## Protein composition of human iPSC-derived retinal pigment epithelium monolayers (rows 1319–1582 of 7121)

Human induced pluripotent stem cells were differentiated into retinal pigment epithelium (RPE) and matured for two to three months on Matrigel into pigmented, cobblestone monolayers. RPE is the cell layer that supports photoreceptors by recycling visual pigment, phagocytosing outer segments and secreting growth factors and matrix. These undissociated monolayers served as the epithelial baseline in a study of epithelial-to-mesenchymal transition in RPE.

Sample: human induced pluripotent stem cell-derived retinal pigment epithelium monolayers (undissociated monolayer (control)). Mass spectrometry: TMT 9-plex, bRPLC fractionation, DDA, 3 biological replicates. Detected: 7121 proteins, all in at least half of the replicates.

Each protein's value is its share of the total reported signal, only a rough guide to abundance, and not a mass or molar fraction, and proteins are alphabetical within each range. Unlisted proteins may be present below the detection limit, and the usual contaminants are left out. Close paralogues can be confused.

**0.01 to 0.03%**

| symbol | protein id | protein |
| --- | --- | --- |
| ACAA1 | P09110 | 3-ketoacyl-CoA thiolase, peroxisomal |
| ACADSB | P45954 | Short/branched chain specific acyl-CoA dehydrogenase, mitochondrial |
| ACBD3 | Q9H3P7 | Golgi resident protein GCP60 |
| ACTL6A | O96019 | Actin-like protein 6A |
| ACTR10 | Q9NZ32 | Actin-related protein 10 |
| ADSS2 | P30520 | Adenylosuccinate synthetase isozyme 2 |
| AHCYL1 | O43865 | S-adenosylhomocysteine hydrolase-like protein 1 |
| AK1 | P00568 | Adenylate kinase isoenzyme 1 |
| ALAD | P13716 | Delta-aminolevulinic acid dehydratase |
| ALYREF | Q86V81 | THO complex subunit 4 |
| ANXA7 | P20073 | Annexin A7 |
| AP1M1 | Q9BXS5 | AP-1 complex subunit mu-1 |
| APC | P25054 | Adenomatous polyposis coli protein |
| API5 | Q9BZZ5 | Apoptosis inhibitor 5 |
| APPL2 | Q8NEU8 | DCC-interacting protein 13-beta |
| ARFGAP2 | Q8N6H7 | ADP-ribosylation factor GTPase-activating protein 2 |
| ARHGAP18 | Q8N392 | Rho GTPase-activating protein 18 |
| ARHGEF7 | Q14155 | Rho guanine nucleotide exchange factor 7 |
| ARL6IP5 | O75915 | PRA1 family protein 3 |
| ARMC9 | Q7Z3E5 | LisH domain-containing protein ARMC9 |
| ARPC1B | O15143 | Actin-related protein 2/3 complex subunit 1B |
| ARPC3 | O15145 | Actin-related protein 2/3 complex subunit 3 |
| ARPC4 | P59998 | Actin-related protein 2/3 complex subunit 4 |
| ARSB | P15848 | Arylsulfatase B |
| ATP2B2 | Q01814 | Plasma membrane calcium-transporting ATPase 2 |
| ATP2C1 | P98194 | Calcium-transporting ATPase type 2C member 1 |
| ATP5ME | P56385 | ATP synthase F(0) complex subunit e, mitochondrial |
| ATP5MG | O75964 | ATP synthase F(0) complex subunit g, mitochondrial |
| ATP6V1D | Q9Y5K8 | V-type proton ATPase subunit D |
| ATXN10 | Q9UBB4 | Ataxin-10 |
| BCAM | P50895 | Basal cell adhesion molecule |
| BCAT1 | P54687 | Branched-chain-amino-acid aminotransferase, cytosolic |
| CAPRIN1 | Q14444 | Caprin-1 |
| CCAR1 | Q8IX12 | Cell division cycle and apoptosis regulator protein 1 |
| CCDC22 | O60826 | Coiled-coil domain-containing protein 22 |
| CCN2 | P29279 | CCN family member 2 |
| CENPV | Q7Z7K6 | Centromere protein V |
| CHDH | Q8NE62 | Choline dehydrogenase, mitochondrial |
| CHMP2A | O43633 | Charged multivesicular body protein 2a |
| CHMP5 | Q9NZZ3 | Charged multivesicular body protein 5 |
| CISD1 | Q9NZ45 | CDGSH iron-sulfur domain-containing protein 1 |
| CISD2 | Q8N5K1 | CDGSH iron-sulfur domain-containing protein 2 |
| CLYBL | Q8N0X4 | Citramalyl-CoA lyase, mitochondrial |
| CMAS | Q8NFW8 | N-acylneuraminate cytidylyltransferase |
| CMPK1 | P30085 | UMP-CMP kinase |
| CNN2 | Q99439 | Calponin-2 |
| COG3 | Q96JB2 | Conserved oligomeric Golgi complex subunit 3 |
| COPE | O14579 | Coatomer subunit epsilon |
| COPS2 | P61201 | COP9 signalosome complex subunit 2 |
| COPS3 | Q9UNS2 | COP9 signalosome complex subunit 3 |
| CORO7 | P57737 | Coronin-7 |
| CP | P00450 | Ceruloplasmin |
| CPSF7 | Q8N684 | Cleavage and polyadenylation specificity factor subunit 7 |
| CRIM1 | Q9NZV1 | Cysteine-rich motor neuron 1 protein |
| CRK | P46108 | Adapter molecule crk |
| CSNK2A1/CSNK2A3 | P68400 | Casein kinase II subunit alpha |
| CSNK2B | P67870 | Casein kinase II subunit beta |
| CTNNAL1 | Q9UBT7 | Alpha-catulin |
| CUL4B | Q13620 | Cullin-4B |
| CYP27A1 | Q02318 | Sterol 26-hydroxylase, mitochondrial |
| CYP51A1 | Q16850 | Lanosterol 14-alpha demethylase |
| DBT | P11182 | Lipoamide acyltransferase component of branched-chain alpha-keto acid dehydrogenase complex, mitochondrial |
| DENR | O43583 | Density-regulated protein |
| DGLUCY | Q7Z3D6 | D-glutamate cyclase, mitochondrial |
| DHCR7 | Q9UBM7 | 7-dehydrocholesterol reductase |
| DHRS3 | O75911 | Short-chain dehydrogenase/reductase 3 |
| DHRS7B | Q6IAN0 | Dehydrogenase/reductase SDR family member 7B |
| DHX30 | Q7L2E3 | ATP-dependent RNA helicase DHX30 |
| DIABLO | Q9NR28 | Diablo IAP-binding mitochondrial protein |
| DLAT | P10515 | Dihydrolipoyllysine-residue acetyltransferase component of pyruvate dehydrogenase complex, mitochondrial |
| DMXL1 | Q9Y485 | DmX-like protein 1 |
| DNAJB1 | P25685 | DnaJ homolog subfamily B member 1 |
| DNASE2 | O00115 | Deoxyribonuclease-2-alpha |
| DPYSL3 | Q14195 | Dihydropyrimidinase-related protein 3 |
| DSG2 | Q14126 | Desmoglein-2 |
| DST | Q03001 | Dystonin |
| DYNC1LI1 | Q9Y6G9 | Cytoplasmic dynein 1 light intermediate chain 1 |
| DYNC1LI2 | O43237 | Cytoplasmic dynein 1 light intermediate chain 2 |
| EEF1B2 | P24534 | Elongation factor 1-beta |
| EIF2B1 | Q14232 | Translation initiation factor eIF2B subunit alpha |
| EIF2S3/EIF2S3B | P41091 | Eukaryotic translation initiation factor 2 subunit 3 |
| EIF3M | Q7L2H7 | Eukaryotic translation initiation factor 3 subunit M |
| ELAVL1 | Q15717 | ELAV-like protein 1 |
| ELN | P15502 | Elastin |
| EMC1 | Q8N766 | ER membrane protein complex subunit 1 |
| EPB41L1 | Q9H4G0 | Band 4.1-like protein 1 |
| EPHX1 | P07099 | Epoxide hydrolase 1 |
| ERMP1 | Q7Z2K6 | Endoplasmic reticulum metallopeptidase 1 |
| ESYT1 | Q9BSJ8 | Extended synaptotagmin-1 |
| EXOC7 | Q9UPT5 | Exocyst complex component 7 |
| FARP1 | Q9Y4F1 | FERM, ARHGEF and pleckstrin domain-containing protein 1 |
| FKBP10 | Q96AY3 | Peptidyl-prolyl cis-trans isomerase FKBP10 |
| FKBP9 | O95302 | Peptidyl-prolyl cis-trans isomerase FKBP9 |
| FLRT3 | Q9NZU0 | Leucine-rich repeat transmembrane protein FLRT3 |
| G3BP1 | Q13283 | Ras GTPase-activating protein-binding protein 1 |
| GAK | O14976 | Cyclin-G-associated kinase |
| GALC | P54803 | Galactocerebrosidase |
| GATD3 | P0DPI2 | Glutamine amidotransferase-like class 1 domain-containing protein 3, mitochondrial |
| GBP1 | P32455 | Guanylate-binding protein 1 |
| GCLC | P48506 | Glutamate--cysteine ligase catalytic subunit |
| GET3 | O43681 | ATPase GET3 |
| GFM1 | Q96RP9 | Elongation factor G, mitochondrial |
| GLS | O94925 | Glutaminase kidney isoform, mitochondrial |
| GNAI3 | P08754 | Guanine nucleotide-binding protein G(i) subunit alpha-3 |
| GNAS | P63092 | Guanine nucleotide-binding protein G(s) subunit alpha isoforms short |
| GNB2 | P62879 | Guanine nucleotide-binding protein G(I)/G(S)/G(T) subunit beta-2 |
| GPD2 | P43304 | Glycerol-3-phosphate dehydrogenase, mitochondrial |
| GRPEL1 | Q9HAV7 | GrpE protein homolog 1, mitochondrial |
| GULP1 | Q9UBP9 | PTB domain-containing engulfment adapter protein 1 |
| H1-5 | P16401 | Histone H1.5 |
| HAGH | Q16775 | Hydroxyacylglutathione hydrolase, mitochondrial |
| HARS1 | P12081 | Histidine--tRNA ligase, cytoplasmic |
| HARS2 | P49590 | Histidine--tRNA ligase, mitochondrial |
| HINT1 | P49773 | Adenosine 5'-monophosphoramidase HINT1 |
| HNRNPA0 | Q13151 | Heterogeneous nuclear ribonucleoprotein A0 |
| HNRNPLL | Q8WVV9 | Heterogeneous nuclear ribonucleoprotein L-like |
| HTATSF1 | O43719 | 17S U2 SnRNP complex component HTATSF1 |
| IDH3A | P50213 | Isocitrate dehydrogenase [NAD] subunit alpha, mitochondrial |
| IDI1 | Q13907 | Isopentenyl-diphosphate Delta-isomerase 1 |
| IGF2BP2 | Q9Y6M1 | Insulin-like growth factor 2 mRNA-binding protein 2 |
| ILK | Q13418 | Scaffold protein ILK |
| INPP5K | Q9BT40 | Inositol polyphosphate 5-phosphatase K |
| IPO7 | O95373 | Importin-7 |
| ITPR1 | Q14643 | Inositol 1,4,5-trisphosphate-gated calcium channel ITPR1 |
| KHDRBS1 | Q07666 | KH domain-containing, RNA-binding, signal transduction-associated protein 1 |
| KIAA1217 | Q5T5P2 | Sickle tail protein homolog |
| KPNA4 | O00629 | Importin subunit alpha-3 |
| LAMP1 | P11279 | Lysosome-associated membrane glycoprotein 1 |
| LAMTOR2 | Q9Y2Q5 | Ragulator complex protein LAMTOR2 |
| LGMN | Q99538 | Legumain |
| LMAN2 | Q12907 | Vesicular integral-membrane protein VIP36 |
| LPP | Q93052 | Lipoma-preferred partner |
| LRRFIP1 | Q32MZ4 | Leucine-rich repeat flightless-interacting protein 1 |
| MAGED2 | Q9UNF1 | Melanoma-associated antigen D2 |
| MAGT1 | Q9H0U3 | Dolichyl-diphosphooligosaccharide--protein glycosyltransferase subunit MAGT1 |
| MAP1A | P78559 | Microtubule-associated protein 1A |
| MAP2K2 | P36507 | Dual specificity mitogen-activated protein kinase kinase 2 |
| MARCKS | P29966 | Myristoylated alanine-rich C-kinase substrate |
| MAT2A | P31153 | S-adenosylmethionine synthase isoform type-2 |
| MCTS1 | Q9ULC4 | Malignant T-cell-amplified sequence 1 |
| MESD | Q14696 | LRP chaperone MESD |
| MFAP2 | P55001 | Microfibrillar-associated protein 2 |
| MPRIP | Q6WCQ1 | Myosin phosphatase Rho-interacting protein |
| MRPS31 | Q92665 | Small ribosomal subunit protein mS31 |
| MT-CO2 | P00403 | Cytochrome c oxidase subunit 2 |
| MTAP | Q13126 | S-methyl-5'-thioadenosine phosphorylase |
| MTCH2 | Q9Y6C9 | Mitochondrial carrier homolog 2 |
| MYO1D | O94832 | Unconventional myosin-Id |
| NAE1 | Q13564 | NEDD8-activating enzyme E1 regulatory subunit |
| NAP1L1 | P55209 | Nucleosome assembly protein 1-like 1 |
| NBAS | A2RRP1 | NBAS subunit of NRZ tethering complex |
| NBEA | Q8NFP9 | Neurobeachin |
| NDUFA9 | Q16795 | NADH dehydrogenase [ubiquinone] 1 alpha subcomplex subunit 9, mitochondrial |
| NDUFAF2 | Q8N183 | NADH dehydrogenase [ubiquinone] 1 alpha subcomplex assembly factor 2 |
| NDUFS8 | O00217 | NADH dehydrogenase [ubiquinone] iron-sulfur protein 8, mitochondrial |
| NFS1 | Q9Y697 | Cysteine desulfurase |
| NIBAN2 | Q96TA1 | Protein Niban 2 |
| NUP107 | P57740 | Nuclear pore complex protein Nup107 |
| NUP133 | Q8WUM0 | Nuclear pore complex protein Nup133 |
| NUP205 | Q92621 | Nuclear pore complex protein Nup205 |
| NXF1 | Q9UBU9 | Nuclear RNA export factor 1 |
| OC90 | Q02509 | Otoconin-90 |
| OSTM1 | Q86WC4 | Osteopetrosis-associated transmembrane protein 1 |
| OXSR1 | O95747 | Serine/threonine-protein kinase OSR1 |
| PANK4 | Q9NVE7 | 4'-phosphopantetheine phosphatase |
| PBRM1 | Q86U86 | Protein polybromo-1 |
| PCCA | P05165 | Propionyl-CoA carboxylase alpha chain, mitochondrial |
| PCK2 | Q16822 | Phosphoenolpyruvate carboxykinase [GTP], mitochondrial |
| PDAP1 | Q13442 | 28 kDa heat- and acid-stable phosphoprotein |
| PDCD10 | Q9BUL8 | Programmed cell death protein 10 |
| PDE12 | Q6L8Q7 | 2',5'-phosphodiesterase 12 |
| PDIA5 | Q14554 | Protein disulfide-isomerase A5 |
| PGLS | O95336 | 6-phosphogluconolactonase |
| PIK3C2A | O00443 | Phosphatidylinositol 4-phosphate 3-kinase C2 domain-containing subunit alpha |
| PIN1 | Q13526 | Peptidyl-prolyl cis-trans isomerase NIMA-interacting 1 |
| PKP2 | Q99959 | Plakophilin-2 |
| PKP4 | Q99569 | Plakophilin-4 |
| PLAA | Q9Y263 | Phospholipase A-2-activating protein |
| PLBD2 | Q8NHP8 | Putative phospholipase B-like 2 |
| PLCG1 | P19174 | 1-phosphatidylinositol 4,5-bisphosphate phosphodiesterase gamma-1 |
| PLEKHA2 | Q9HB19 | Pleckstrin homology domain-containing family A member 2 |
| PLIN4 | Q96Q06 | Perilipin-4 |
| PLPBP | O94903 | Pyridoxal phosphate homeostasis protein |
| PMPCB | O75439 | Mitochondrial-processing peptidase subunit beta |
| PNN | Q9H307 | Pinin |
| POLR2A | P24928 | DNA-directed RNA polymerase II subunit RPB1 |
| PPM1G | O15355 | Protein phosphatase 1G |
| PPP1R7 | Q15435 | Protein phosphatase 1 regulatory subunit 7 |
| PRMT5 | O14744 | Protein arginine N-methyltransferase 5 |
| PSMB3 | P49720 | Proteasome subunit beta type-3 |
| PSMB7 | Q99436 | Proteasome subunit beta type-7 |
| PSMD14 | O00487 | 26S proteasome non-ATPase regulatory subunit 14 |
| PSMD8 | P48556 | 26S proteasome non-ATPase regulatory subunit 8 |
| PTMA | P06454 | Prothymosin alpha |
| PURB | Q96QR8 | Transcriptional regulator protein Pur-beta |
| RAB27A | P51159 | Ras-related protein Rab-27A |
| RAB35 | Q15286 | Ras-related protein Rab-35 |
| RAB38 | P57729 | Ras-related protein Rab-38 |
| RAB3GAP2 | Q9H2M9 | Rab3 GTPase-activating protein non-catalytic subunit |
| RAB5A | P20339 | Ras-related protein Rab-5A |
| RABEP1 | Q15276 | Rab GTPase-binding effector protein 1 |
| RALY | Q9UKM9 | RNA-binding protein Raly |
| RBBP7 | Q16576 | Histone-binding protein RBBP7 |
| RBM39 | Q14498 | RNA-binding protein 39 |
| RDH10 | Q8IZV5 | Retinol dehydrogenase 10 |
| REEP5 | Q00765 | Receptor expression-enhancing protein 5 |
| RNF213 | Q63HN8 | E3 ubiquitin-protein ligase RNF213 |
| RPL13A/RPL13AP3 | P40429 | Large ribosomal subunit protein uL13 |
| RPL18A | Q02543 | Large ribosomal subunit protein eL20 |
| RPL19 | P84098 | Large ribosomal subunit protein eL19 |
| RPS15 | P62841 | Small ribosomal subunit protein uS19 |
| RPS18 | P62269 | Small ribosomal subunit protein uS13 |
| RPS27 | P42677 | Small ribosomal subunit protein eS27 |
| RPS9 | P46781 | Small ribosomal subunit protein uS4 |
| RRM1 | P23921 | Ribonucleoside-diphosphate reductase large subunit |
| RSL1D1 | O76021 | Ribosomal L1 domain-containing protein 1 |
| SARAF | Q96BY9 | Store-operated calcium entry-associated regulatory factor |
| SARNP | P82979 | SAP domain-containing ribonucleoprotein |
| SBDS | Q9Y3A5 | Ribosome maturation protein SBDS |
| SERINC1 | Q9NRX5 | Serine incorporator 1 |
| SET | Q01105 | Protein SET |
| SGTA | O43765 | Small glutamine-rich tetratricopeptide repeat-containing protein alpha |
| SH3GL1 | Q99961 | Endophilin-A2 |
| SHROOM2 | Q13796 | Protein Shroom2 |
| SLC25A4 | P12235 | ADP/ATP translocase 1 |
| SLC4A2 | P04920 | Anion exchange protein 2 |
| SMAP | O00193 | Small acidic protein |
| SMARCA4 | P51532 | SWI/SNF-related matrix-associated actin-dependent regulator of chromatin subfamily A member 4 |
| SNRPN/SNRPB | P63162 | Small nuclear ribonucleoprotein-associated protein N |
| SORD | Q00796 | Sorbitol dehydrogenase |
| SPARC | P09486 | SPARC |
| SPR | P35270 | Sepiapterin reductase |
| SRP9 | P49458 | Signal recognition particle 9 kDa protein |
| SRRM2 | Q9UQ35 | Serine/arginine repetitive matrix protein 2 |
| STIM1 | Q13586 | Stromal interaction molecule 1 |
| SUB1 | P53999 | Activated RNA polymerase II transcriptional coactivator p15 |
| SUGT1 | Q9Y2Z0 | Protein SGT1 homolog |
| SULF1 | Q8IWU6 | Extracellular sulfatase Sulf-1 |
| TBC1D13 | Q9NVG8 | TBC1 domain family member 13 |
| TBCD | Q9BTW9 | Tubulin-specific chaperone D |
| TIMM44 | O43615 | Mitochondrial import inner membrane translocase subunit TIM44 |
| TM7SF3 | Q9NS93 | Transmembrane 7 superfamily member 3 |
| TM9SF3 | Q9HD45 | Transmembrane 9 superfamily member 3 |
| TMOD3 | Q9NYL9 | Tropomodulin-3 |
| TPM2 | P07951 | Tropomyosin beta chain |
| TPPP3 | Q9BW30 | Tubulin polymerization-promoting protein family member 3 |
| TRA2B | P62995 | Transformer-2 protein homolog beta |
| TRMT10C | Q7L0Y3 | tRNA methyltransferase 10 homolog C |
| TSNAX | Q99598 | Translin-associated protein X |
| TWF1 | Q12792 | Twinfilin-1 |
| TXN | P10599 | Thioredoxin |
| U2AF1/U2AF1L4 | Q01081 | Splicing factor U2AF 35 kDa subunit |
| UACA | Q9BZF9 | Uveal autoantigen with coiled-coil domains and ankyrin repeats |
| UBE3A | Q05086 | Ubiquitin-protein ligase E3A |
| VAMP2 | P63027 | Vesicle-associated membrane protein 2 |
| VBP1 | P61758 | Prefoldin subunit 3 |
| VWA8 | A3KMH1 | von Willebrand factor A domain-containing protein 8 |
| WDR82 | Q6UXN9 | WD repeat-containing protein 82 |
| YBX3 | P16989 | Y-box-binding protein 3 |
| YLPM1 | P49750 | YLP motif-containing protein 1 |
| ZFR | Q96KR1 | Zinc finger RNA-binding protein |
| ZMPSTE24 | O75844 | CAAX prenyl protease 1 homolog |
| ZNF512 | Q96ME7 | Zinc finger protein 512 |
| ZNF638 | Q14966 | Zinc finger protein 638 |